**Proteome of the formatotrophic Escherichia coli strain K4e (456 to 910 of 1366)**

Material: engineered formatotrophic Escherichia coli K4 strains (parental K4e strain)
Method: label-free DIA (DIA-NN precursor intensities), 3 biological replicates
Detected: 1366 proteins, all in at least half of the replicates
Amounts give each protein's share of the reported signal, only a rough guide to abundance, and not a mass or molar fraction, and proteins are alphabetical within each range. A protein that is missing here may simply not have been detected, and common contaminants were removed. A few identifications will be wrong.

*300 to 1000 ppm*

| gene | description |
| --- | --- |
| atpH | ATP synthase subunit delta |
| bamC | Outer membrane protein assembly factor BamC |
| degP | Periplasmic serine endoprotease DegP |
| dksA | RNA polymerase-binding transcription factor DksA |
| fbp | Fructose-1,6-bisphosphatase class 1 |
| fklB | FKBP-type 22 kDa peptidyl-prolyl cis-trans isomerase |
| galU | UTP--glucose-1-phosphate uridylyltransferase |
| hslO | 33 kDa chaperonin |
| ligA | DNA ligase |
| metC | Cystathionine beta-lyase MetC |
| mlaC | Probable phospholipid-binding protein MlaC |
| mtlA | PTS system mannitol-specific EIICBA component |
| nfnB | Oxygen-insensitive NAD(P)H nitroreductase |
| pdxB | Erythronate-4-phosphate dehydrogenase |
| phoP | Transcriptional regulatory protein PhoP |
| potD | Spermidine/putrescine-binding periplasmic protein |
| potF | Putrescine-binding periplasmic protein |
| pssA | CDP-diacylglycerol--serine O-phosphatidyltransferase |
| rpsQ | 30S ribosomal protein S17 |
| sufC | Probable ATP-dependent transporter SufC |
| tas | Protein tas |
| thiD | Hydroxymethylpyrimidine/phosphomethylpyrimidine kinase |
| tyrR | Transcriptional regulatory protein TyrR |
| uxuA | Mannonate dehydratase |
| ybeD | UPF0250 protein YbeD |
| ybeL | Uncharacterized protein YbeL |
| ybiC | Uncharacterized oxidoreductase YbiC |
| ydcL | Uncharacterized lipoprotein YdcL |
| yeaY | Uncharacterized lipoprotein YeaY |
| yejK | Nucleoid-associated protein YejK |
| yniA | Uncharacterized protein YniA |

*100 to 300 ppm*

| gene | description |
| --- | --- |
| acrA | Multidrug efflux pump subunit AcrA |
| alaC | Glutamate-pyruvate aminotransferase AlaC |
| amn | AMP nucleosidase |
| ampE | Protein AmpE |
| apt | Adenine phosphoribosyltransferase |
| araF | L-arabinose-binding periplasmic protein |
| argA | Amino-acid acetyltransferase |
| argE | Acetylornithine deacetylase |
| aroA | 3-phosphoshikimate 1-carboxyvinyltransferase |
| aroC | Chorismate synthase |
| aroF | Phospho-2-dehydro-3-deoxyheptonate aldolase, Tyr-sensitive |
| aroK | Shikimate kinase 1 |
| artI | Putative ABC transporter arginine-binding protein 2 |
| artJ | ABC transporter arginine-binding protein 1 |
| artP | Arginine transport ATP-binding protein ArtP |
| asnB | Asparagine synthetase B [glutamine-hydrolyzing] |
| bamB | Outer membrane protein assembly factor BamB |
| bcp | Putative peroxiredoxin bcp |
| bepA | Beta-barrel assembly-enhancing protease |
| bioD1 | ATP-dependent dethiobiotin synthetase BioD 1 |
| carA | Carbamoyl-phosphate synthase small chain |
| cca | Multifunctional CCA protein |
| cdd | Cytidine deaminase |
| clpA | ATP-dependent Clp protease ATP-binding subunit ClpA |
| clpP | ATP-dependent Clp protease proteolytic subunit |
| clpX | ATP-dependent Clp protease ATP-binding subunit ClpX |
| cls | Cardiolipin synthase |
| coaBC | Coenzyme A biosynthesis bifunctional protein CoaBC |
| cobB | NAD-dependent protein deacylase |
| codA | Cytosine deaminase |
| copA | Copper-exporting P-type ATPase A |
| corA | Magnesium transport protein CorA |
| corC | Magnesium and cobalt efflux protein CorC |
| cpdB | 2',3'-cyclic-nucleotide 2'-phosphodiesterase/3'-nucleotidase |
| cra | Catabolite repressor/activator |
| cspA | Cold shock protein CspA |
| cspC | Cold shock-like protein CspC |
| cspE | Cold shock-like protein CspE |
| cyoA | Cytochrome bo(3) ubiquinol oxidase subunit 2 |
| cyoB | Cytochrome bo(3) ubiquinol oxidase subunit 1 |
| cysH | Phosphoadenosine phosphosulfate reductase |
| cysM | Cysteine synthase B |
| cysQ | 3'(2'),5'-bisphosphate nucleotidase CysQ |
| cysS | Cysteine--tRNA ligase |
| dacA | D-alanyl-D-alanine carboxypeptidase DacA |
| dadA | D-amino acid dehydrogenase small subunit |
| dadX | Alanine racemase, catabolic |
| dapB | 4-hydroxy-tetrahydrodipicolinate reductase |
| dcrB | Protein DcrB |
| dcyD | D-cysteine desulfhydrase |
| ddlA | D-alanine--D-alanine ligase A |
| deaD | ATP-dependent RNA helicase DeaD |
| def | Peptide deformylase |
| degQ | Periplasmic pH-dependent serine endoprotease DegQ |
| deoA | Thymidine phosphorylase |
| dhaK | PTS-dependent dihydroxyacetone kinase, dihydroxyacetone-binding subunit DhaK |
| dkgB | 2,5-diketo-D-gluconic acid reductase B |
| dld | D-lactate dehydrogenase |
| dnaN | DNA polymerase III subunit beta |
| dnaX | DNA polymerase III subunit tau |
| dppF | Dipeptide transport ATP-binding protein DppF |
| dsbA | Thiol:disulfide interchange protein DsbA |
| ecnB | Entericidin B |
| engB | Probable GTP-binding protein EngB |
| entB | Isochorismatase |
| entF | Enterobactin synthase component F |
| erfK | Probable L,D-transpeptidase ErfK/SrfK |
| eutB | Ethanolamine ammonia-lyase heavy chain |
| fabF | 3-oxoacyl-[acyl-carrier-protein] synthase 2 |
| fabZ | 3-hydroxyacyl-[acyl-carrier-protein] dehydratase FabZ |
| fic | Probable adenosine monophosphate-protein transferase fic |
| fmt | Methionyl-tRNA formyltransferase |
| folD | Bifunctional protein FolD |
| folE | GTP cyclohydrolase 1 |
| frdA | Fumarate reductase flavoprotein subunit |
| frdB | Fumarate reductase iron-sulfur subunit |
| fre | NAD(P)H-flavin reductase |
| frmA | S-(hydroxymethyl)glutathione dehydrogenase |
| frsA | Esterase FrsA |
| fruA | PTS system fructose-specific EIIBC component |
| fucI | L-fucose isomerase |
| fucO | Lactaldehyde reductase |
| fur | Ferric uptake regulation protein |
| gadE | Transcriptional regulator GadE |
| galE | UDP-glucose 4-epimerase |
| galK | Galactokinase |
| galM | Aldose 1-epimerase |
| gatC | Galactitol permease IIC component |
| ghrA | Glyoxylate/hydroxypyruvate reductase A |
| glf | UDP-galactopyranose mutase |
| glgB | 1,4-alpha-glucan branching enzyme GlgB |
| glgP | Glycogen phosphorylase |
| glgX | Glycogen debranching enzyme |
| glmS | Glutamine--fructose-6-phosphate aminotransferase [isomerizing] |
| glnB | Nitrogen regulatory protein P-II 1 |
| glpK | Glycerol kinase |
| glsA1 | Glutaminase 1 |
| gltD | Glutamate synthase |
| gpmI | 2,3-bisphosphoglycerate-independent phosphoglycerate mutase |
| gpsA | Glycerol-3-phosphate dehydrogenase |
| greA | Transcription elongation factor GreA |
| grxD | Glutaredoxin-4 |
| gshA | Glutamate--cysteine ligase |
| gshB | Glutathione synthetase |
| hdhA | 7-alpha-hydroxysteroid dehydrogenase |
| hemC | Porphobilinogen deaminase |
| hemE | Uroporphyrinogen decarboxylase |
| hflX |  |
| hfq | RNA-binding protein Hfq |
| hisA | 1-(5-phosphoribosyl)-5-[(5-phosphoribosylamino)methylideneamino] imidazole-4-carboxamide isomerase |
| hisB | Histidine biosynthesis bifunctional protein HisB |
| hisC | Histidinol-phosphate aminotransferase |
| hpf | Ribosome hibernation promoting factor |
| hpt | Hypoxanthine phosphoribosyltransferase |
| hrpA | ATP-dependent RNA helicase HrpA |
| hslV | ATP-dependent protease subunit HslV |
| htpX | Protease HtpX |
| iciA | Chromosome initiation inhibitor |
| ilvD | Dihydroxy-acid dehydratase |
| ilvE | Branched-chain-amino-acid aminotransferase |
| ilvH | Acetolactate synthase isozyme 3 small subunit |
| ilvN | Acetolactate synthase isozyme 1 small subunit |
| infA | Translation initiation factor IF-1 |
| iscR | HTH-type transcriptional regulator IscR |
| iscU | Iron-sulfur cluster assembly scaffold protein IscU |
| ivy | Inhibitor of vertebrate lysozyme |
| kdgK | 2-dehydro-3-deoxygluconokinase |
| kdgR | Transcriptional regulator KdgR |
| kdsA | 2-dehydro-3-deoxyphosphooctonate aldolase |
| kdsB | 3-deoxy-manno-octulosonate cytidylyltransferase |
| kdsD | Arabinose 5-phosphate isomerase KdsD |
| lepB | Signal peptidase I |
| leuD | 3-isopropylmalate dehydratase small subunit |
| livK | Leucine-specific-binding protein |
| lldD | L-lactate dehydrogenase [cytochrome] |
| lolB | Outer-membrane lipoprotein LolB |
| lolE | Lipoprotein-releasing system transmembrane protein LolE |
| lpoA | Penicillin-binding protein activator LpoA |
| lpp | Major outer membrane lipoprotein Lpp |
| lptB | Lipopolysaccharide export system ATP-binding protein LptB |
| lptG | Lipopolysaccharide export system permease protein LptG |
| lpxD | UDP-3-O-(3-hydroxymyristoyl)glucosamine N-acyltransferase |
| lsrB | Autoinducer 2-binding protein LsrB |
| lsrF | Uncharacterized aldolase LsrF |
| luxS | S-ribosylhomocysteine lyase |
| mak | Fructokinase |
| manA | Mannose-6-phosphate isomerase |
| manZ | Mannose permease IID component |
| mdaB | Modulator of drug activity B |
| mdoD | Glucans biosynthesis protein D |
| mdoH | Glucans biosynthesis glucosyltransferase H |
| menB | 1,4-Dihydroxy-2-naphthoyl-CoA synthase |
| metF | 5,10-methylenetetrahydrofolate reductase |
| metJ | Met repressor |
| metN | Methionine import ATP-binding protein MetN |
| mgsA | Methylglyoxal synthase |
| mgtA | Magnesium-transporting ATPase, P-type 1 |
| miaB | (Dimethylallyl)adenosine tRNA methylthiotransferase MiaB |
| minE | Cell division topological specificity factor |
| mipA | MltA-interacting protein |
| mlaA | Probable phospholipid-binding lipoprotein MlaA |
| mlaD | Probable phospholipid ABC transporter-binding protein MlaD |
| mlaF | Probable phospholipid import ATP-binding protein MlaF |
| mnmE | tRNA modification GTPase MnmE |
| moaE | Molybdopterin synthase catalytic subunit |
| moeA | Molybdopterin molybdenumtransferase |
| mog | Molybdopterin adenylyltransferase |
| mrcB | Penicillin-binding protein 1B |
| mrp | Protein mrp |
| msbA | Lipid A export ATP-binding/permease protein MsbA |
| mscL | Large-conductance mechanosensitive channel |
| msrA | Peptide methionine sulfoxide reductase MsrA |
| msyB | Acidic protein MsyB |
| murA | UDP-N-acetylglucosamine 1-carboxyvinyltransferase |
| murE | UDP-N-acetylmuramoyl-L-alanyl-D-glutamate--2,6-diaminopimelate ligase |
| nadC | Nicotinate-nucleotide pyrophosphorylase [carboxylating] |
| nadR | Trifunctional NAD biosynthesis/regulator protein NadR |
| nagA | N-acetylglucosamine-6-phosphate deacetylase |
| nagB | Glucosamine-6-phosphate deaminase |
| nagC | N-acetylglucosamine repressor |
| nagE | PTS system N-acetylglucosamine-specific EIICBA component |
| narL | Nitrate/nitrite response regulator protein NarL |
| ndh | NADH dehydrogenase |
| nfi | Endonuclease V |
| nfuA | Fe/S biogenesis protein NfuA |
| nlpA | Lipoprotein 28 |
| nnr | Bifunctional NAD(P)H-hydrate repair enzyme Nnr |
| nrdA | Ribonucleoside-diphosphate reductase 1 subunit alpha |
| nrdB | Ribonucleoside-diphosphate reductase 1 subunit beta |
| nuoB | NADH-quinone oxidoreductase subunit B |
| nusB | N utilization substance protein B |
| obgE |  |
| osmF | Putative osmoprotectant uptake system substrate-binding protein OsmF |
| otsB | Trehalose-6-phosphate phosphatase |
| oxyR | Hydrogen peroxide-inducible genes activator |
| pcnB | Poly(A) polymerase I |
| pdxJ | Pyridoxine 5'-phosphate synthase |
| pflA | Pyruvate formate-lyase 1-activating enzyme |
| pheA | P-protein |
| phnB | Protein PhnB |
| pitA | Low-affinity inorganic phosphate transporter 1 |
| plsB | Glycerol-3-phosphate acyltransferase |
| plsX | Phosphate acyltransferase |
| pncB | Nicotinate phosphoribosyltransferase |
| ppk | Polyphosphate kinase |
| ppsR | Phosphoenolpyruvate synthase regulatory protein |
| prfC | Peptide chain release factor 3 |
| prmB | 50S ribosomal protein L3 glutamine methyltransferase |
| proB | Glutamate 5-kinase |
| proC | Pyrroline-5-carboxylate reductase |
| proQ | ProP effector |
| prr | Gamma-aminobutyraldehyde dehydrogenase |
| psd | Phosphatidylserine decarboxylase proenzyme |
| pspA | Phage shock protein A |
| ptsG | PTS system glucose-specific EIICB component |
| ptsH | Phosphocarrier protein HPr |
| ptsP | Phosphoenolpyruvate-protein phosphotransferase PtsP |
| purD | Phosphoribosylamine--glycine ligase |
| purF | Amidophosphoribosyltransferase |
| purK | N5-carboxyaminoimidazole ribonucleotide synthase |
| purM | Phosphoribosylformylglycinamidine cyclo-ligase |
| qmcA | Protein QmcA |
| rapA | RNA polymerase-associated protein RapA |
| rbfA | Ribosome-binding factor A |
| rcsB | Transcriptional regulatory protein RcsB |
| rdgB | dITP/XTP pyrophosphatase |
| rdgC | Recombination-associated protein RdgC |
| rfaB | Lipopolysaccharide 1,6-galactosyltransferase |
| ribC | Riboflavin synthase |
| ribD | Riboflavin biosynthesis protein RibD |
| ribE | 6,7-dimethyl-8-ribityllumazine synthase |
| rimM | Ribosome maturation factor RimM |
| RLAPFDVHLHYTDR | Formate dehydrogenase |
| rmf | Ribosome modulation factor |
| rmlA1 | Glucose-1-phosphate thymidylyltransferase 1 |
| rodZ | Cytoskeleton protein RodZ |
| rplW | 50S ribosomal protein L23 |
| rpmC | 50S ribosomal protein L29 |
| rpmE | 50S ribosomal protein L31 |
| rpmG | 50S ribosomal protein L33 |
| rpoZ | DNA-directed RNA polymerase subunit omega |
| rpsN | 30S ribosomal protein S14 |
| rseB | Sigma-E factor regulatory protein RseB |
| rsmC | Ribosomal RNA small subunit methyltransferase C |
| rsmH | Ribosomal RNA small subunit methyltransferase H |
| rspA | Starvation-sensing protein RspA |
| secB | Protein-export protein SecB |
| secY | Protein translocase subunit SecY |
| selA | L-seryl-tRNA(Sec) selenium transferase |
| seqA | Negative modulator of initiation of replication |
| skp | Chaperone protein Skp |
| slt | Soluble lytic murein transglycosylase |
| sodC | Superoxide dismutase |
| sohB | Probable protease SohB |
| solA | N-methyl-L-tryptophan oxidase |
| speB | Agmatinase |
| speE | Spermidine synthase |
| srmB | ATP-dependent RNA helicase SrmB |
| sstT | Serine/threonine transporter SstT |
| sufS | Cysteine desulfurase |
| suhB | Inositol-1-monophosphatase |
| thiB | Thiamine-binding periplasmic protein |
| thiE | Thiamine-phosphate synthase |
| thiF | Sulfur carrier protein ThiS adenylyltransferase |
| treA | Periplasmic trehalase |
| trmB | tRNA (guanine-N(7)-)-methyltransferase |
| trmJ | tRNA (cytidine/uridine-2'-O-)-methyltransferase TrmJ |
| trpA | Tryptophan synthase alpha chain |
| trpC | Tryptophan biosynthesis protein TrpCF |
| trpE | Anthranilate synthase component 1 |
| trpGD | Bifunctional protein TrpGD |
| trpS | Tryptophan--tRNA ligase |
| tsx | Nucleoside-specific channel-forming protein tsx |
| ubiD | 3-octaprenyl-4-hydroxybenzoate carboxy-lyase |
| ubiE | Ubiquinone/menaquinone biosynthesis C-methyltransferase UbiE |
| ubiF | 2-octaprenyl-3-methyl-6-methoxy-1,4-benzoquinol hydroxylase |
| ucpA | Oxidoreductase UcpA |
| ulaE | L-ribulose-5-phosphate 3-epimerase UlaE |
| usg | USG-1 protein |
| ushA | Protein UshA |
| uxaC | Uronate isomerase |
| xthA | Exodeoxyribonuclease III |
| yadG | Uncharacterized ABC transporter ATP-binding protein YadG |
| yajG | Uncharacterized lipoprotein YajG |
| ybbN | Uncharacterized protein YbbN |
| ybdK | Carboxylate-amine ligase YbdK |
| ybgK | Uncharacterized protein YbgK |
| ybhC | Putative acyl-CoA thioester hydrolase YbhC |
| ybiS | Probable L,D-transpeptidase YbiS |
| ybiT | Uncharacterized ABC transporter ATP-binding protein YbiT |
| ybjD | Uncharacterized protein YbjD |
| ycbX | Uncharacterized protein YcbX |
| yccJ | Uncharacterized protein YccJ |
| yceF | Maf-like protein YceF |
| yceH | UPF0502 protein YceH |
| ycfP | UPF0227 protein YcfP |
| ychF | Ribosome-binding ATPase YchF |
| ychN | Protein YchN |
| yciM | Lipopolysaccharide regulatory protein |
| ycjX | Uncharacterized protein YcjX |
| ydcF | Protein YdcF |
| ydcJ | Uncharacterized protein YdcJ |
| ydcS | Putative ABC transporter periplasmic-binding protein YdcS |
| ydgJ | Uncharacterized oxidoreductase YdgJ |
| ydhR | Putative monooxygenase YdhR |
| ydhS | Uncharacterized protein YdhS |
| ydjN | Uncharacterized symporter YdjN |
| yeaD | Putative glucose-6-phosphate 1-epimerase |
| yeaK | Uncharacterized protein YeaK |
| yebC | Probable transcriptional regulatory protein YebC |
| yebV | Uncharacterized protein YebV |
| yecA | Uncharacterized protein YecA |
| yecD | Isochorismatase family protein YecD |
| yedP | Putative mannosyl-3-phosphoglycerate phosphatase |
| yegP | UPF0339 protein YegP |
| yeiP | Elongation factor P-like protein |
| yejM | Inner membrane protein YejM |
| yfeX | Probable deferrochelatase/peroxidase YfeX |
| yfhM | Uncharacterized lipoprotein YfhM |
| yfiQ | Uncharacterized protein YfiQ |
| ygaM | Uncharacterized protein YgaM |
| ygdH | LOG family protein YgdH |
| ygfF | Uncharacterized oxidoreductase YgfF |
| yggL | Uncharacterized protein YggL |
| yggS | UPF0001 protein YggS |
| yggX | Probable Fe(2+)-trafficking protein |
| ygiW | Protein YgiW |
| ygjR | Uncharacterized oxidoreductase YgjR |
| yhbJ | UPF0042 nucleotide-binding protein YhbJ |
| yhbO | Protein YhbO |
| yhbY | RNA-binding protein YhbY |
| yhiH | Uncharacterized ABC transporter ATP-binding protein YhiH |
| yiaF | Uncharacterized protein YiaF |
| yibN | Uncharacterized protein YibN |
| yibT | Uncharacterized protein YibT |
| yicC | UPF0701 protein YicC |
| yicH | Uncharacterized protein YicH |
| yidC | Membrane protein insertase YidC |
| yieF | Uncharacterized protein YieF |
| yifE | UPF0438 protein YifE |
| yihD | Protein YihD |
| yihX | Alpha-D-glucose-1-phosphate phosphatase YihX |
| yiiM | Protein YiiM |
| yjbJ | UPF0337 protein YjbJ |
| yjbR | Uncharacterized protein YjbR |
| yjdC | HTH-type transcriptional regulator YjdC |
| yjgA | UPF0307 protein YjgA |
| yjgR | Uncharacterized protein YjgR |
| yncA | N-acyltransferase YncA |
| yncE | Uncharacterized protein YncE |
| yoaB | RutC family protein YoaB |
| yohF | Uncharacterized oxidoreductase YohF |
| yqjK | Uncharacterized protein YqjK |
| yraP | Uncharacterized protein YraP |
| ysgA | Putative carboxymethylenebutenolidase |
| ytfP | Gamma-glutamylcyclotransferase family protein YtfP |
| zapA | Cell division protein ZapA |
| zapB | Cell division protein ZapB |
| znuA | High-affinity zinc uptake system protein ZnuA |

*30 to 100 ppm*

| gene name | protein |
| --- | --- |
| accB | Biotin carboxyl carrier protein of acetyl-CoA carboxylase |
| alaA | Glutamate-pyruvate aminotransferase AlaA |
| aroB | 3-dehydroquinate synthase |
| aroD | 3-dehydroquinate dehydratase |
| azoR | FMN-dependent NADH-azoreductase |
| bamD | Outer membrane protein assembly factor BamD |
| bioA | Adenosylmethionine-8-amino-7-oxononanoate aminotransferase |
| blc | Outer membrane lipoprotein Blc |
| cmoA | tRNA (cmo5U34)-methyltransferase |
| damX | Protein DamX |
| ddlB | D-alanine--D-alanine ligase B |
| dppD | Dipeptide transport ATP-binding protein DppD |
| dut | Deoxyuridine 5'-triphosphate nucleotidohydrolase |
| dxs | 1-deoxy-D-xylulose-5-phosphate synthase |
| elbB | Enhancing lycopene biosynthesis protein 2 |
| fabR | HTH-type transcriptional repressor FabR |
| fepA | Ferrienterobactin receptor |
| glnE | Glutamate-ammonia-ligase adenylyltransferase |
| gpt | Xanthine phosphoribosyltransferase |
| hemY | Protein HemY |
| hscA | Chaperone protein HscA |
| ispA | Farnesyl diphosphate synthase |
| lipA | Lipoyl synthase |
| lpoB | Penicillin-binding protein activator LpoB |
| lptE | LPS-assembly lipoprotein LptE |
| malE | Maltose-binding periplasmic protein |
| malP | Maltodextrin phosphorylase |
| murG | UDP-N-acetylglucosamine--N-acetylmuramyl-(pentapeptide) pyrophosphoryl-undecaprenol N-acetylglucosamine transferase |
| nfo | Endonuclease 4 |
| orn | Oligoribonuclease |
| pdxH | Pyridoxine/pyridoxamine 5'-phosphate oxidase |
| prc | Tail-specific protease |
| pth | Peptidyl-tRNA hydrolase |
| relA | GTP pyrophosphokinase |
| ribF | Riboflavin biosynthesis protein RibF |
| rihC | Non-specific ribonucleoside hydrolase RihC |
| rlmJ | Ribosomal RNA large subunit methyltransferase J |
| rlmN | Dual-specificity RNA methyltransferase RlmN |
| rnk | Regulator of nucleoside diphosphate kinase |
| rof | Protein rof |
| rpe | Ribulose-phosphate 3-epimerase |
| sdhD | Succinate dehydrogenase hydrophobic membrane anchor subunit |
| sufB | FeS cluster assembly protein SufB |
| sufD | FeS cluster assembly protein SufD |
| tabA | Toxin-antitoxin biofilm protein TabA |
| thrB | Homoserine kinase |
| thyA | Thymidylate synthase |
| tsaD | tRNA N6-adenosine threonylcarbamoyltransferase |
| ugpB | sn-glycerol-3-phosphate-binding periplasmic protein UgpB |
| yahO | Uncharacterized protein YahO |
| ybaB | Nucleoid-associated protein YbaB |
| ybgJ | Uncharacterized protein YbgJ |
| ycaR | UPF0434 protein YcaR |
| ydcH | Uncharacterized protein YdcH |
| ydiH | Uncharacterized protein YdiH |
| yegQ | Uncharacterized protease YegQ |
| yfcG | Disulfide-bond oxidoreductase YfcG |
| yfgM | UPF0070 protein YfgM |
| yfiH | Laccase domain protein YfiH |
| ygiC | Putative acid--amine ligase YgiC |
| ygiF | Inorganic triphosphatase |
| yhgF | Protein YhgF |
| yhjK | Protein YhjK |
| yjjV | Uncharacterized deoxyribonuclease YjjV |
| yqfB | UPF0267 protein YqfB |